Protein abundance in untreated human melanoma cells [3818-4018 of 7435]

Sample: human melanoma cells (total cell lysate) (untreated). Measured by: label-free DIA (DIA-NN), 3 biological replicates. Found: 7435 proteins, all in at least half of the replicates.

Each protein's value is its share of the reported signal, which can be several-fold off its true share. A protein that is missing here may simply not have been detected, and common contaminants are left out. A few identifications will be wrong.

FMNL2 Formin-like protein 2 — 18 ppm
PRKCI Protein kinase C iota type — 18 ppm
RPP25L Ribonuclease P protein subunit p25-like protein — 18 ppm
CCDC88A Girdin — 18 ppm
ECI2 Enoyl-CoA delta isomerase 2 — 18 ppm
TAP1 Antigen peptide transporter 1 — 18 ppm
USP3 Ubiquitin carboxyl-terminal hydrolase 3 — 18 ppm
XIAP E3 ubiquitin-protein ligase XIAP — 18 ppm
PDRG1 p53 and DNA damage-regulated protein 1 — 18 ppm
PEF1 Peflin — 18 ppm
JUP Junction plakoglobin — 18 ppm
CHAMP1 Chromosome alignment-maintaining phosphoprotein 1 — 18 ppm
ISY1 Pre-mRNA-splicing factor ISY1 homolog — 18 ppm
CNOT9 CCR4-NOT transcription complex subunit 9 — 18 ppm
TMEM87A Transmembrane protein 87A — 18 ppm
ATXN3 Ataxin-3 — 18 ppm
POGK Pogo transposable element with KRAB domain — 18 ppm
DCP1A mRNA-decapping enzyme 1A — 18 ppm
BCAS3 BCAS3 microtubule associated cell migration factor — 18 ppm
PCDHGA12 Protocadherin gamma-A12 — 18 ppm, detected in 2 of 3
DPH1 2-(3-amino-3-carboxypropyl)histidine synthase subunit 1 — 18 ppm
BCAT2 Branched-chain-amino-acid aminotransferase, mitochondrial — 18 ppm
ZFC3H1 Zinc finger C3H1 domain-containing protein — 18 ppm
POLR3K DNA-directed RNA polymerase III subunit RPC10 — 18 ppm
UBAC2 Ubiquitin-associated domain-containing protein 2 — 18 ppm
ERCC4 DNA repair endonuclease XPF — 18 ppm
MAP3K3/MAP3K2 Mitogen-activated protein kinase kinase kinase 3 — 18 ppm
NCKIPSD NCK-interacting protein with SH3 domain — 18 ppm
GATD1 Glutamine amidotransferase-like class 1 domain-containing protein 1 — 18 ppm
USF1 Upstream stimulatory factor 1 — 18 ppm
HLA-DPA1 HLA class II histocompatibility antigen, DP alpha 1 chain — 18 ppm
ARRDC1 Arrestin domain-containing protein 1 — 18 ppm
GNA11 Guanine nucleotide-binding protein subunit alpha-11 — 18 ppm
ITGA2 Integrin alpha-2 — 18 ppm
NABP2 SOSS complex subunit B1 — 18 ppm
MARF1 Meiosis regulator and mRNA stability factor 1 — 18 ppm
EHMT2 Histone-lysine N-methyltransferase EHMT2 — 18 ppm
AKT1 RAC-alpha serine/threonine-protein kinase — 18 ppm
TEX264 Testis-expressed protein 264 — 18 ppm
SMG5 Nonsense-mediated mRNA decay factor SMG5 — 18 ppm
BRD4 Bromodomain-containing protein 4 — 18 ppm
MPDZ Multiple PDZ domain protein — 18 ppm
UBE2B Ubiquitin-conjugating enzyme E2 B — 18 ppm
MRRF Ribosome-recycling factor, mitochondrial — 18 ppm
TMED8 Protein TMED8 — 18 ppm
PTPN2 Tyrosine-protein phosphatase non-receptor type 2 — 18 ppm
TOP2A DNA topoisomerase 2-alpha — 18 ppm
SSX2IP Afadin- and alpha-actinin-binding protein — 18 ppm
SEC14L1 SEC14-like protein 1 — 18 ppm
LAPTM4B Lysosomal-associated transmembrane protein 4B — 18 ppm
LZTR1 Leucine-zipper-like transcriptional regulator 1 — 18 ppm
ANKRD50 Ankyrin repeat domain-containing protein 50 — 18 ppm
UTP25 U3 small nucleolar RNA-associated protein 25 homolog — 18 ppm
GABPB1 GA-binding protein subunit beta-1 — 18 ppm
TBC1D9B TBC1 domain family member 9B — 18 ppm
MTHFS 5-formyltetrahydrofolate cyclo-ligase — 18 ppm
SCYL2 SCY1-like protein 2 — 18 ppm
POLR1H DNA-directed RNA polymerase I subunit RPA12 — 18 ppm
HEATR5B HEAT repeat-containing protein 5B — 18 ppm
LARP4B La-related protein 4B — 18 ppm
UBL7 Ubiquitin-like protein 7 — 18 ppm
BAG5 BAG family molecular chaperone regulator 5 — 18 ppm
CUTC Copper homeostasis protein cutC homolog — 18 ppm
CDKN2B Cyclin-dependent kinase 4 inhibitor B — 18 ppm
MED24 Mediator of RNA polymerase II transcription subunit 24 — 18 ppm
PTP4A1 Protein tyrosine phosphatase type IVA 1 — 18 ppm
MKRN2 E3 ubiquitin-protein ligase makorin-2 — 18 ppm
HDAC6 Protein deacetylase HDAC6 — 18 ppm
MAGED1 Melanoma-associated antigen D1 — 18 ppm
RASSF3 Ras association domain-containing protein 3 — 18 ppm
YIPF4 Protein YIPF4 — 18 ppm
TFAM Transcription factor A, mitochondrial — 18 ppm
CYHR1 Cysteine and histidine-rich protein 1 — 18 ppm
APBB1 Amyloid beta precursor protein binding family B member 1 — 18 ppm
AFF4 AF4/FMR2 family member 4 — 18 ppm
DYM Dymeclin — 18 ppm
PLEKHA2 Pleckstrin homology domain-containing family A member 2 — 18 ppm
TRANK1 TPR and ankyrin repeat-containing protein 1 — 18 ppm
GRK2 Beta-adrenergic receptor kinase 1 — 18 ppm
DYNLT1 Dynein light chain Tctex-type 1 — 18 ppm
NAT14 Probable N-acetyltransferase 14 — 18 ppm, detected in 2 of 3
DHX40 Probable ATP-dependent RNA helicase DHX40 — 18 ppm
LZTFL1 Leucine zipper transcription factor-like protein 1 — 18 ppm
ATP5PO ATP synthase peripheral stalk subunit OSCP, mitochondrial — 17 ppm
CRNKL1 Crooked neck-like protein 1 — 17 ppm
SFXN1 Sideroflexin-1 — 17 ppm
MTCH2 Mitochondrial carrier homolog 2 — 17 ppm
MYCBP2 E3 ubiquitin-protein ligase MYCBP2 — 17 ppm
RNF34 E3 ubiquitin-protein ligase RNF34 — 17 ppm
CLCN5 H(+)/Cl(-) exchange transporter 5 — 17 ppm
SLC33A1 Acetyl-coenzyme A transporter 1 — 17 ppm
RAB3A Ras-related protein Rab-3A — 17 ppm
ARHGAP35 Rho GTPase-activating protein 35 — 17 ppm
IL13RA2 Interleukin-13 receptor subunit alpha-2 — 17 ppm
SYNRG Synergin gamma — 17 ppm
NDUFS2 NADH dehydrogenase [ubiquinone] iron-sulfur protein 2, mitochondrial — 17 ppm
WDR7 WD repeat-containing protein 7 — 17 ppm
RASA3 Ras GTPase-activating protein 3 — 17 ppm
GPD2 Glycerol-3-phosphate dehydrogenase, mitochondrial — 17 ppm
ASAP1 Arf-GAP with SH3 domain, ANK repeat and PH domain-containing protein 1 — 17 ppm
RPUSD2 Pseudouridylate synthase RPUSD2 — 17 ppm
ERCC5 DNA excision repair protein ERCC-5 — 17 ppm
CETN2 Centrin-2 — 17 ppm
CADPS2/CADPS Calcium-dependent secretion activator 2 — 17 ppm
PIGT GPI-anchor transamidase component PIGT — 17 ppm
SCFD2 Sec1 family domain-containing protein 2 — 17 ppm
TMX4 Thioredoxin-related transmembrane protein 4 — 17 ppm
KLC4 Kinesin light chain 4 — 17 ppm
LDAH Lipid droplet-associated hydrolase — 17 ppm
CHCHD3 MICOS complex subunit MIC19 — 17 ppm
ZBTB21 Zinc finger and BTB domain-containing protein 21 — 17 ppm
RNASEL 2-5A-dependent ribonuclease — 17 ppm
STK38L Serine/threonine-protein kinase 38-like — 17 ppm
STARD3NL STARD3 N-terminal-like protein — 17 ppm
PPM1B Protein phosphatase 1B — 17 ppm
GINS3 DNA replication complex GINS protein PSF3 — 17 ppm
SHROOM4 Protein Shroom4 — 17 ppm
WLS Protein wntless homolog — 17 ppm
NRP1 Neuropilin-1 — 17 ppm
CNOT6L CCR4-NOT transcription complex subunit 6-like — 17 ppm
ZNF326 DBIRD complex subunit ZNF326 — 17 ppm
CLCC1 Chloride channel CLIC-like protein 1 — 17 ppm
BBX HMG box transcription factor BBX — 17 ppm
NOPCHAP1 NOP protein chaperone 1 — 17 ppm
ALDH6A1 Methylmalonate-semialdehyde/malonate-semialdehyde dehydrogenase [acylating], mitochondrial — 17 ppm
LTV1 Protein LTV1 homolog — 17 ppm
BCLAF1 Bcl-2-associated transcription factor 1 — 17 ppm
RNF126 E3 ubiquitin-protein ligase RNF126 — 17 ppm
UNG Uracil-DNA glycosylase — 17 ppm
DSCC1 Sister chromatid cohesion protein DCC1 — 17 ppm
ATP11A Phospholipid-transporting ATPase IH — 17 ppm
INTS2 Integrator complex subunit 2 — 17 ppm
NDUFA4 Cytochrome c oxidase subunit NDUFA4 — 17 ppm
PEX1 Peroxisomal ATPase PEX1 — 17 ppm
MLST8 Target of rapamycin complex subunit LST8 — 17 ppm
HELZ Probable helicase with zinc finger domain — 17 ppm
ANO6 Anoctamin-6 — 17 ppm
RP2 Protein XRP2 — 17 ppm
MRPS16 Small ribosomal subunit protein bS16m — 17 ppm
HUS1 Checkpoint protein HUS1 — 17 ppm
LARP1B/LARP1 La-related protein 1B — 17 ppm
VPS13A Intermembrane lipid transfer protein VPS13A — 17 ppm
ATG16L1 Autophagy-related protein 16-1 — 17 ppm
EXOC6B Exocyst complex component 6B — 17 ppm
MCOLN1 Mucolipin-1 — 17 ppm
FBXW11 F-box/WD repeat-containing protein 11 — 17 ppm
MSRB3 Methionine-R-sulfoxide reductase B3 — 17 ppm
NIPBL Nipped-B-like protein — 17 ppm
AGPAT3 1-acyl-sn-glycerol-3-phosphate acyltransferase gamma — 17 ppm
ZCCHC3 Zinc finger CCHC domain-containing protein 3 — 17 ppm
STAT5B Signal transducer and activator of transcription 5B — 17 ppm
POP7 Ribonuclease P protein subunit p20 — 17 ppm
IKBKB Inhibitor of nuclear factor kappa-B kinase subunit beta — 17 ppm
GPX8 Probable glutathione peroxidase 8 — 17 ppm
MID1IP1 Mid1-interacting protein 1 — 17 ppm
FBXO45 F-box/SPRY domain-containing protein 1 — 17 ppm
C8orf82 UPF0598 protein C8orf82 — 17 ppm
MTHFD1L Monofunctional C1-tetrahydrofolate synthase, mitochondrial — 17 ppm
TTC39C Tetratricopeptide repeat protein 39C — 17 ppm
TYK2 Non-receptor tyrosine-protein kinase TYK2 — 17 ppm
RALGAPB Ral GTPase-activating protein subunit beta — 17 ppm
LRP10 Low-density lipoprotein receptor-related protein 10 — 17 ppm
DDX59 Probable ATP-dependent RNA helicase DDX59 — 17 ppm
NCK1 SH2/SH3 adapter protein NCK1 — 17 ppm
BCR Breakpoint cluster region protein — 16 ppm
FIGNL1 Fidgetin-like protein 1 — 16 ppm
PANK3 Pantothenate kinase 3 — 16 ppm
BTD Biotinidase — 16 ppm
RCOR1 REST corepressor 1 — 16 ppm
GNB4 Guanine nucleotide-binding protein subunit beta-4 — 16 ppm
HAUS2 HAUS augmin-like complex subunit 2 — 16 ppm
LRRC57 Leucine-rich repeat-containing protein 57 — 16 ppm
RFT1 Man(5)GlcNAc(2)-PP-dolichol translocation protein RFT1 — 16 ppm
NDUFS7 NADH dehydrogenase [ubiquinone] iron-sulfur protein 7, mitochondrial — 16 ppm
FIRRM FIGNL1-interacting regulator of recombination and mitosis — 16 ppm
TEAD1 Transcriptional enhancer factor TEF-1 — 16 ppm
NARS2 Asparaginyl-tRNA synthetase — 16 ppm
CTCF Transcriptional repressor CTCF — 16 ppm
NECTIN2 Nectin-2 — 16 ppm
UBP1 Upstream-binding protein 1 — 16 ppm
NFU1 NFU1 iron-sulfur cluster scaffold homolog, mitochondrial — 16 ppm
SIRT5 NAD-dependent protein deacylase sirtuin-5, mitochondrial — 16 ppm
ERLEC1 Endoplasmic reticulum lectin 1 — 16 ppm
MRPS34 Small ribosomal subunit protein mS34 — 16 ppm
MFGE8 Lactadherin — 16 ppm
PACSIN3 Protein kinase C and casein kinase substrate in neurons protein 3 — 16 ppm
TUBGCP4 Gamma-tubulin complex component 4 — 16 ppm
TFAP2A Transcription factor AP-2-alpha — 16 ppm
DHX29 ATP-dependent RNA helicase DHX29 — 16 ppm
GRIPAP1 GRIP1-associated protein 1 — 16 ppm
CNN2 Calponin-2 — 16 ppm
KIFBP KIF-binding protein — 16 ppm
HDHD3 Haloacid dehalogenase-like hydrolase domain-containing protein 3 — 16 ppm
ARFGEF3 Brefeldin A-inhibited guanine nucleotide-exchange protein 3 — 16 ppm
CNOT7 CCR4-NOT transcription complex subunit 7 — 16 ppm
C7orf25 UPF0415 protein C7orf25 — 16 ppm
ORC3 Origin recognition complex subunit 3 — 16 ppm
CNOT4 CCR4-NOT transcription complex subunit 4 — 16 ppm
STARD9 StAR-related lipid transfer protein 9 — 16 ppm, detected in 2 of 3
AFDN Afadin — 16 ppm
SAT2 Thialysine N-epsilon-acetyltransferase — 16 ppm